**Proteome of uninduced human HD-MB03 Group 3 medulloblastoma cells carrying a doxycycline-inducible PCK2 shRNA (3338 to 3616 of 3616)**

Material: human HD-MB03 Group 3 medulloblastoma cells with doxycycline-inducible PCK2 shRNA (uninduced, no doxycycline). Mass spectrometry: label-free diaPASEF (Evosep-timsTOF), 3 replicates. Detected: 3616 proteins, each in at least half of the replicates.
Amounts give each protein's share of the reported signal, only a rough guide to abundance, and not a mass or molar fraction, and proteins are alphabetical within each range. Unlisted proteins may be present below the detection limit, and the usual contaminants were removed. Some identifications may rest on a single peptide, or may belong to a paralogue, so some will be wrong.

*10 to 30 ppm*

| gene | accession | protein name |
| --- | --- | --- |
| ACTR5 | Q9H9F9 | Actin-related protein 5 |
| ADARB1 | P78563 | Double-stranded RNA-specific editase 1 |
| ADRM1 | Q16186 | Proteasomal ubiquitin receptor ADRM1 |
| AFF4 | Q9UHB7 | AF4/FMR2 family member 4 |
| ANAPC1 | Q9H1A4 | Anaphase-promoting complex subunit 1 |
| ANAPC4 | Q9UJX5 | Anaphase-promoting complex subunit 4 |
| ANGEL2 | Q5VTE6 | Protein angel homolog 2 |
| ANKHD1 | Q8IWZ3 | Ankyrin repeat and KH domain-containing protein 1 |
| APOOL | Q6UXV4 | MICOS complex subunit MIC27 |
| ARHGEF18 | Q6ZSZ5 | Rho guanine nucleotide exchange factor 18 |
| ARID5B | Q14865 | AT-rich interactive domain-containing protein 5B |
| ARL1 | P40616 | ADP-ribosylation factor-like protein 1 |
| ARL6 | Q9H0F7 | ADP-ribosylation factor-like protein 6 |
| ARMC9 | Q7Z3E5 | LisH domain-containing protein ARMC9 |
| ATAT1 | Q5SQI0 | Alpha-tubulin N-acetyltransferase 1 |
| ATL2 | Q8NHH9 | Atlastin-2 |
| ATPAF1 | Q5TC12 | ATP synthase mitochondrial F1 complex assembly factor 1 |
| BAZ2A | Q9UIF9 | Bromodomain adjacent to zinc finger domain protein 2A |
| BCL2L1 | Q07817 | Bcl-2-like protein 1 |
| BLOC1S5 | Q8TDH9 | Biogenesis of lysosome-related organelles complex 1 subunit 5 |
| BPHL | Q86WA6 | Serine hydrolase BPHL |
| BPNT2 | Q9NX62 | Golgi-resident adenosine 3',5'-bisphosphate 3'-phosphatase |
| BUB1B | O60566 | Mitotic checkpoint serine/threonine-protein kinase BUB1 beta |
| BUD31 | P41223 | Protein BUD31 homolog |
| C12orf57 | Q99622 | Protein C10 |
| C15orf39 | Q6ZRI6 | Uncharacterized protein C15orf39 |
| C19orf47 | Q8N9M1 | Uncharacterized protein C19orf47 |
| CAAP1 | Q9H8G2 | Caspase activity and apoptosis inhibitor 1 |
| CARD6 | Q9BX69 | Caspase recruitment domain-containing protein 6 |
| CCDC97 | Q96F63 | Coiled-coil domain-containing protein 97 |
| CCHCR1 | Q8TD31 | Coiled-coil alpha-helical rod protein 1 |
| CCNL1 | Q9UK58 | Cyclin-L1 |
| CDC27 | P30260 | Cell division cycle protein 27 homolog |
| CHD2 | O14647 | Chromodomain-helicase-DNA-binding protein 2 |
| CHURC1 | Q8WUH1 | Protein Churchill |
| CLASRP | Q8N2M8 | CLK4-associating serine/arginine rich protein |
| CLCN3 | P51790 | H(+)/Cl(-) exchange transporter 3 |
| CLDND1 | Q9NY35 | Claudin domain-containing protein 1 |
| CLK3 | P49761 | Dual specificity protein kinase CLK3 |
| CNOT10 | Q9H9A5 | CCR4-NOT transcription complex subunit 10 |
| CNRIP1 | Q96F85 | CB1 cannabinoid receptor-interacting protein 1 |
| COG2 | Q14746 | Conserved oligomeric Golgi complex subunit 2 |
| COPS7A | Q9UBW8 | COP9 signalosome complex subunit 7a |
| COQ5 | Q5HYK3 | 2-methoxy-6-polyprenyl-1,4-benzoquinol methylase, mitochondrial |
| COX16 | Q9P0S2 | Cytochrome c oxidase assembly protein COX16 homolog, mitochondrial |
| COX7A2L | O14548 | Cytochrome c oxidase subunit 7A2-like, mitochondrial |
| CRLF3 | Q8IUI8 | Cytokine receptor-like factor 3 |
| CRYZL1 | O95825 | Quinone oxidoreductase-like protein 1 |
| CYC1 | P08574 | Cytochrome c1, heme protein, mitochondrial |
| CYP1B1 | Q16678 | Cytochrome P450 1B1 |
| DAG1 | Q14118 | Dystroglycan 1 |
| DCP1A | Q9NPI6 | mRNA-decapping enzyme 1A |
| DCTD | P32321 | Deoxycytidylate deaminase |
| DDI2 | Q5TDH0 | Protein DDI1 homolog 2 |
| DEGS1 | O15121 | Sphingolipid delta(4)-desaturase DES1 |
| DNAJC1 | Q96KC8 | DnaJ homolog subfamily C member 1 |
| DNAJC13 | O75165 | DnaJ homolog subfamily C member 13 |
| DNAJC5 | Q9H3Z4 | DnaJ homolog subfamily C member 5 |
| DNTTIP2 | Q5QJE6 | Deoxynucleotidyltransferase terminal-interacting protein 2 |
| DPH1 | Q9BZG8 | 2-(3-amino-3-carboxypropyl)histidine synthase subunit 1 |
| DPH2 | Q9BQC3 | 2-(3-amino-3-carboxypropyl)histidine synthase subunit 2 |
| DPP9 | Q86TI2 | Dipeptidyl peptidase 9 |
| DST | Q03001 | Dystonin |
| DYNLT1 | P63172 | Dynein light chain Tctex-type 1 |
| DYNLT3 | P51808 | Dynein light chain Tctex-type 3 |
| EDRF1 | Q3B7T1 | Erythroid differentiation-related factor 1 |
| EGFR | P00533 | Epidermal growth factor receptor |
| EI24 | O14681 | Etoposide-induced protein 2.4 homolog |
| EIF1AX | P47813 | Eukaryotic translation initiation factor 1A, X-chromosomal |
| EIF4EBP2 | Q13542 | Eukaryotic translation initiation factor 4E-binding protein 2 |
| EIF4ENIF1 | Q9NRA8 | Eukaryotic translation initiation factor 4E transporter |
| ENOSF1 | Q7L5Y1 | Mitochondrial enolase superfamily member 1 |
| EP400 | Q96L91 | E1A-binding protein p400 |
| ERCC6L | Q2NKX8 | DNA excision repair protein ERCC-6-like |
| ERMP1 | Q7Z2K6 | Endoplasmic reticulum metallopeptidase 1 |
| ERN1 | O75460 | Serine/threonine-protein kinase/endoribonuclease IRE1 |
| ESPL1 | Q14674 | Separin |
| F8A1 | P23610 | 40-kDa huntingtin-associated protein |
| FAF2 | Q96CS3 | FAS-associated factor 2 |
| FAIM | Q9NVQ4 | Fas apoptotic inhibitory molecule 1 |
| FASTKD5 | Q7L8L6 | FAST kinase domain-containing protein 5, mitochondrial |
| FBRSL1 | Q9HCM7 | Fibrosin-1-like protein |
| FECH | P22830 | Ferrochelatase, mitochondrial |
| FIZ1 | Q96SL8 | Flt3-interacting zinc finger protein 1 |
| FLYWCH2 | Q96CP2 | FLYWCH family member 2 |
| GALE | Q14376 | UDP-glucose 4-epimerase |
| GINS3 | Q9BRX5 | DNA replication complex GINS protein PSF3 |
| GLIPR2 | Q9H4G4 | Golgi-associated plant pathogenesis-related protein 1 |
| GNB1L | Q9BYB4 | Guanine nucleotide-binding protein subunit beta-like protein 1 |
| GNG12 | Q9UBI6 | Guanine nucleotide-binding protein G(I)/G(S)/G(O) subunit gamma-12 |
| GPATCH4 | Q5T3I0 | G patch domain-containing protein 4 |
| GSKIP | Q9P0R6 | GSK3B-interacting protein |
| H1-1 | Q02539 | Histone H1.1 |
| HAUS2 | Q9NVX0 | HAUS augmin-like complex subunit 2 |
| HDAC3 | O15379 | Histone deacetylase 3 |
| HDDC2 | Q7Z4H3 | 5'-deoxynucleotidase HDDC2 |
| HDGFL3 | Q9Y3E1 | Hepatoma-derived growth factor-related protein 3 |
| HDHD2 | Q9H0R4 | Haloacid dehalogenase-like hydrolase domain-containing protein 2 |
| HEXIM1 | O94992 | Protein HEXIM1 |
| HMG20B | Q9P0W2 | SWI/SNF-related matrix-associated actin-dependent regulator of chromatin subfamily E member 1-related |
| HNRNPH2 | P55795 | Heterogeneous nuclear ribonucleoprotein H2 |
| HOOK1 | Q9UJC3 | Protein Hook homolog 1 |
| HSDL1 | Q3SXM5 | Inactive hydroxysteroid dehydrogenase-like protein 1 |
| ID1 | P41134 | DNA-binding protein inhibitor ID-1 |
| IFT25 | Q9Y547 | Intraflagellar transport protein 25 homolog |
| IFT27 | Q9BW83 | Intraflagellar transport protein 27 homolog |
| IQSEC1 | Q6DN90 | IQ motif and SEC7 domain-containing protein 1 |
| JAGN1 | Q8N5M9 | Protein jagunal homolog 1 |
| KAT8 | Q9H7Z6 | Histone acetyltransferase KAT8 |
| KDM4B | O94953 | Lysine-specific demethylase 4B |
| KHDRBS3 | O75525 | KH domain-containing, RNA-binding, signal transduction-associated protein 3 |
| KLF16 | Q9BXK1 | Krueppel-like factor 16 |
| LAMTOR2 | Q9Y2Q5 | Ragulator complex protein LAMTOR2 |
| LDB1 | Q86U70 | LIM domain-binding protein 1 |
| LIX1L | Q8IVB5 | LIX1-like protein |
| LRPAP1 | P30533 | Alpha-2-macroglobulin receptor-associated protein |
| MAD1L1 | Q9Y6D9 | Mitotic spindle assembly checkpoint protein MAD1 |
| MAN2B1 | O00754 | Lysosomal alpha-mannosidase |
| MAPK14 | Q16539 | Mitogen-activated protein kinase 14 |
| MBOAT7 | Q96N66 | Membrane-bound acylglycerophosphatidylinositol O-acyltransferase MBOAT7 |
| MCEE | Q96PE7 | Methylmalonyl-CoA epimerase, mitochondrial |
| MCFD2 | Q8NI22 | Multiple coagulation factor deficiency protein 2 |
| MED14 | O60244 | Mediator of RNA polymerase II transcription subunit 14 |
| MED29 | Q9NX70 | Mediator of RNA polymerase II transcription subunit 29 |
| MGAT2 | Q10469 | Alpha-1,6-mannosyl-glycoprotein 2-beta-N-acetylglucosaminyltransferase |
| MGST3 | O14880 | Glutathione S-transferase 3, mitochondrial |
| MLYCD | O95822 | Malonyl-CoA decarboxylase, mitochondrial |
| MOB4 | Q9Y3A3 | MOB-like protein phocein |
| MORC3 | Q14149 | MORC family CW-type zinc finger protein 3 |
| MRPL33 | O75394 | Large ribosomal subunit protein bL33m |
| MRPS24 | Q96EL2 | Small ribosomal subunit protein uS3m |
| MTA3 | Q9BTC8 | Metastasis-associated protein MTA3 |
| MTERF3 | Q96E29 | Transcription termination factor 3, mitochondrial |
| MTX3 | Q5HYI7 | Metaxin-3 |
| MYLK | Q15746 | Myosin light chain kinase, smooth muscle |
| MYO18A | Q92614 | Unconventional myosin-XVIIIa |
| MYO19 | Q96H55 | Unconventional myosin-XIX |
| NAB2 | Q15742 | NGFI-A-binding protein 2 |
| NCBP2AS2 | Q69YL0 | Protein NCBP2AS2 |
| NDUFAF7 | Q7L592 | Protein arginine methyltransferase NDUFAF7, mitochondrial |
| NDUFV3 | P56181 | NADH dehydrogenase [ubiquinone] flavoprotein 3, mitochondrial |
| NFYC | Q13952 | Nuclear transcription factor Y subunit gamma |
| NHEJ1 | Q9H9Q4 | Non-homologous end-joining factor 1 |
| NIF3L1 | Q9GZT8 | NIF3-like protein 1 |
| NKAP | Q8N5F7 | NF-kappa-B-activating protein |
| NOL12 | Q9UGY1 | Nucleolar protein 12 |
| NOL7 | Q9UMY1 | U3 small nucleolar RNA-associated protein NOL7 |
| NRCAM | Q92823 | Neuronal cell adhesion molecule |
| NSD3 | Q9BZ95 | Histone-lysine N-methyltransferase NSD3 |
| NSMCE4A | Q9NXX6 | Non-structural maintenance of chromosomes element 4 homolog A |
| NTMT1 | Q9BV86 | N-terminal Xaa-Pro-Lys N-methyltransferase 1 |
| NUDT1 | P36639 | Oxidized purine nucleoside triphosphate hydrolase |
| NVL | O15381 | Nuclear valosin-containing protein-like |
| OS9 | Q13438 | Protein OS-9 |
| OSBPL9 | Q96SU4 | Oxysterol-binding protein-related protein 9 |
| OSGEPL1 | Q9H4B0 | tRNA N6-adenosine threonylcarbamoyltransferase, mitochondrial |
| OSTC | Q9NRP0 | Oligosaccharyltransferase complex subunit OSTC |
| PABPN1 | Q86U42 | Polyadenylate-binding protein 2 |
| PALM2AKAP2 | Q9Y2D5 | PALM2-AKAP2 fusion protein |
| PARD3 | Q8TEW0 | Partitioning defective 3 homolog |
| PARP2 | Q9UGN5 | Poly [ADP-ribose] polymerase 2 |
| PAXIP1 | Q6ZW49 | PAX-interacting protein 1 |
| PCYT2 | Q99447 | Ethanolamine-phosphate cytidylyltransferase |
| PDZD11 | Q5EBL8 | PDZ domain-containing protein 11 |
| PEX14 | O75381 | Peroxisomal membrane protein PEX14 |
| PHACTR4 | Q8IZ21 | Phosphatase and actin regulator 4 |
| PI4KA | P42356 | Phosphatidylinositol 4-kinase alpha |
| PICALM | Q13492 | Phosphatidylinositol-binding clathrin assembly protein |
| PINX1 | Q96BK5 | PIN2/TERF1-interacting telomerase inhibitor 1 |
| PIP4K2A | P48426 | Phosphatidylinositol 5-phosphate 4-kinase type-2 alpha |
| PITPNA | Q00169 | Phosphatidylinositol transfer protein alpha isoform |
| PKN1 | Q16512 | Serine/threonine-protein kinase N1 |
| PLA2G4A | P47712 | Cytosolic phospholipase A2 |
| PML | P29590 | Protein PML |
| PNPLA6 | Q8IY17 | Patatin-like phospholipase domain-containing protein 6 |
| POLR2M | Q6EEV4 | DNA-directed RNA polymerase II subunit GRINL1A, isoforms 4/5 |
| POLR3H | Q9Y535 | DNA-directed RNA polymerase III subunit RPC8 |
| PRORP | O15091 | Mitochondrial ribonuclease P catalytic subunit |
| PRRX1 | P54821 | Paired mesoderm homeobox protein 1 |
| Q6ZSR9 | Q6ZSR9 | Uncharacterized protein FLJ45252 |
| RAB1A | P62820 | Ras-related protein Rab-1A |
| RAB2B | Q8WUD1 | Ras-related protein Rab-2B |
| RABEP2 | Q9H5N1 | Rab GTPase-binding effector protein 2 |
| RAC3 | P60763 | Ras-related C3 botulinum toxin substrate 3 |
| REPIN1 | Q9BWE0 | DNA-binding protein REPIN1 |
| RGS10 | O43665 | Regulator of G-protein signaling 10 |
| RING1 | Q06587 | E3 ubiquitin-protein ligase RING1 |
| RNASEH2B | Q5TBB1 | Ribonuclease H2 subunit B |
| RNF213 | Q63HN8 | E3 ubiquitin-protein ligase RNF213 |
| RP2 | O75695 | Protein XRP2 |
| RP9 | Q8TA86 | Retinitis pigmentosa 9 protein |
| RPL22L1 | Q6P5R6 | Ribosomal protein eL22-like |
| RYBP | Q8N488 | RING1 and YY1-binding protein |
| SAMD4B | Q5PRF9 | Protein Smaug homolog 2 |
| SAPCD2 | Q86UD0 | Suppressor APC domain-containing protein 2 |
| SCAI | Q8N9R8 | Protein SCAI |
| SDC2 | P34741 | Syndecan-2 |
| SDK2 | Q58EX2 | Protein sidekick-2 |
| SEC14L2 | O76054 | SEC14-like protein 2 |
| SERINC1 | Q9NRX5 | Serine incorporator 1 |
| SETD1A | O15047 | Histone-lysine N-methyltransferase SETD1A |
| SLC29A1 | Q99808 | Equilibrative nucleoside transporter 1 |
| SNX33 | Q8WV41 | Sorting nexin-33 |
| SOS1 | Q07889 | Son of sevenless homolog 1 |
| SOX5 | P35711 | Transcription factor SOX-5 |
| SP2 | Q02086 | Transcription factor Sp2 |
| SPAG5 | Q96R06 | Sperm-associated antigen 5 |
| SPART | Q8N0X7 | Spartin |
| SPDL1 | Q96EA4 | Protein Spindly |
| SPIRE1 | Q08AE8 | Protein spire homolog 1 |
| SPNS1 | Q9H2V7 | Protein spinster homolog 1 |
| SRBD1 | Q8N5C6 | S1 RNA-binding domain-containing protein 1 |
| STIM1 | Q13586 | Stromal interaction molecule 1 |
| STX10 | O60499 | Syntaxin-10 |
| STX17 | P56962 | Syntaxin-17 |
| SUMO3 | P55854 | Small ubiquitin-related modifier 3 |
| SYP | P08247 | Synaptophysin |
| TANC1 | Q9C0D5 | Protein TANC1 |
| TBC1D5 | Q92609 | TBC1 domain family member 5 |
| TDG | Q13569 | G/T mismatch-specific thymine DNA glycosylase |
| TIMM8A | O60220 | Mitochondrial import inner membrane translocase subunit Tim8 A |
| TIMMDC1 | Q9NPL8 | Complex I assembly factor TIMMDC1, mitochondrial |
| TMBIM6 | P55061 | Bax inhibitor 1 |
| TMEM131 | Q92545 | Transmembrane protein 131 |
| TMEM245 | Q9H330 | Transmembrane protein 245 |
| TMX3 | Q96JJ7 | Protein disulfide-isomerase TMX3 |
| TOE1 | Q96GM8 | Target of EGR1 protein 1 |
| TOMM40 | O96008 | Mitochondrial import receptor subunit TOM40 homolog |
| TOX4 | O94842 | TOX high mobility group box family member 4 |
| TRAM1 | Q15629 | Translocating chain-associated membrane protein 1 |
| TRIM32 | Q13049 | E3 ubiquitin-protein ligase TRIM32 |
| TRIM47 | Q96LD4 | E3 ubiquitin-protein ligase TRIM47 |
| TRIP4 | Q15650 | Activating signal cointegrator 1 |
| TSC2 | P49815 | Tuberin |
| TSEN15 | Q8WW01 | tRNA-splicing endonuclease subunit Sen15 |
| TTC7B | Q86TV6 | Tetratricopeptide repeat protein 7B |
| TUBGCP4 | Q9UGJ1 | Gamma-tubulin complex component 4 |
| TUBGCP6 | Q96RT7 | Gamma-tubulin complex component 6 |
| TWF2 | Q6IBS0 | Twinfilin-2 |
| TXNDC9 | O14530 | Thioredoxin domain-containing protein 9 |
| TXNRD2 | Q9NNW7 | Thioredoxin reductase 2, mitochondrial |
| TYMS | P04818 | Thymidylate synthase |
| TYSND1 | Q2T9J0 | Peroxisomal leader peptide-processing protease |
| UNK | Q9C0B0 | RING finger protein unkempt homolog |
| UQCC2 | Q9BRT2 | Ubiquinol-cytochrome c reductase complex assembly factor 2 |
| USF2 | Q15853 | Upstream stimulatory factor 2 |
| UTRN | P46939 | Utrophin |
| VARS2 | Q5ST30 | Valine--tRNA ligase, mitochondrial |
| VMP1 | Q96GC9 | Vacuole membrane protein 1 |
| VPS16 | Q9H269 | Vacuolar protein sorting-associated protein 16 homolog |
| WDR59 | Q6PJI9 | GATOR2 complex protein WDR59 |
| WDR76 | Q9H967 | WD repeat-containing protein 76 |
| XPO6 | Q96QU8 | Exportin-6 |
| XRN1 | Q8IZH2 | 5'-3' exoribonuclease 1 |
| YKT6 | O15498 | Synaptobrevin homolog YKT6 |
| ZFPL1 | O95159 | Zinc finger protein-like 1 |
| ZMYND8 | Q9ULU4 | MYND-type zinc finger-containing chromatin reader ZMYND8 |
| ZNF106 | Q9H2Y7 | Zinc finger protein 106 |
| ZNF451 | Q9Y4E5 | E3 SUMO-protein ligase ZNF451 |
| ZNF706 | Q9Y5V0 | Zinc finger protein 706 |
| ZNF787 | Q6DD87 | Zinc finger protein 787 |
| ZNHIT1 | O43257 | Zinc finger HIT domain-containing protein 1 |

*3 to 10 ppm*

| gene | accession | description |
| --- | --- | --- |
| ARMCX3 | Q9UH62 | Armadillo repeat-containing X-linked protein 3 |
| BRI3BP | Q8WY22 | BRI3-binding protein |
| CBLL1 | Q75N03 | E3 ubiquitin-protein ligase Hakai |
| CREBBP | Q92793 | CREB-binding protein |
| DVL2 | O14641 | Segment polarity protein dishevelled homolog DVL-2 |
| FAM8A1 | Q9UBU6 | Protein FAM8A1 |
| INTS14 | Q96SY0 | Integrator complex subunit 14 |
| MTCL1 | Q9Y4B5 | Microtubule cross-linking factor 1 |
| NCOA3 | Q9Y6Q9 | Nuclear receptor coactivator 3 |
| POLR2D | O15514 | DNA-directed RNA polymerase II subunit RPB4 |
| PTPN12 | Q05209 | Tyrosine-protein phosphatase non-receptor type 12 |
| SLC44A1 | Q8WWI5 | Choline transporter-like protein 1 |
| SYN2 | Q92777 | Synapsin-2 |
| TAF8 | Q7Z7C8 | Transcription initiation factor TFIID subunit 8 |
| TSC22D1 | Q15714 | TSC22 domain family protein 1 |
| UBE2H | P62256 | Ubiquitin-conjugating enzyme E2 H |
| UQCC1 | Q9NVA1 | Ubiquinol-cytochrome c reductase complex assembly factor 1 |